**Rattus norvegicus Dnajc28 (DnaJ heat shock protein family (Hsp40) member C28) [Q6AYG2]**

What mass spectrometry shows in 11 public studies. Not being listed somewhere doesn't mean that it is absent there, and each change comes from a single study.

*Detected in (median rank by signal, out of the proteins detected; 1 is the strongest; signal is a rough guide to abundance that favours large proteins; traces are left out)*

• INS-1 cells	#820 of 5000 (1 study)
• heart	#2500 of 6400 (3 studies, 520 to 2800)
• INS-1E cells	#3700 of 10000 (1 study)
• heart left ventricle	#2200 of 3300 (2 studies, 2200 to 2300)
• left ventricle	#3500 of 5400 (1 study)

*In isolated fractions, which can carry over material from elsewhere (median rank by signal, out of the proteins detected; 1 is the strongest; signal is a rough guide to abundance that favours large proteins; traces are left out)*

• INS-1E cells, membranes	#1700 of 9300 (1 study)

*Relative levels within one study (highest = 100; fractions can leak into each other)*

• fractions of INS-1E cells: membranes 100, whole 34, nucleus 14

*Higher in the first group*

• frontal cortex of 30-week-old rats; spontaneously hypertensive vs Wistar Kyoto rats, both 30 weeks old: 2.1x (n=4)
• frontal cortex of 40-week-old rats; spontaneously hypertensive vs Wistar Kyoto rats, both 40 weeks old: 2.6x (n=4)
• membrane-enriched fraction of rat L6 myoblast cell line differentiated into myotubes; 3 days of differentiation vs undifferentiated myoblasts: 1.7x (n=3)
• membrane-enriched fraction of rat L6 myoblast cell line differentiated into myotubes; 7-day myotubes vs undifferentiated myoblasts: 1.7x (n=3)

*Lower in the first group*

• neonatal rat ventricular myocytes in culture; Tbx18 transduction vs GFP transduction: 1.5x (n=5)

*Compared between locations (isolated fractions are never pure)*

• Rattus norvegicus INS-1E cells; membrane fraction vs total lysate: 2.4x higher (n=3)
• Rattus norvegicus INS-1E cells; nucleus vs total lysate: 2.5x lower (n=3)
• heart tissue of rats; left atrium vs left ventricle: 3.2x lower (n=3)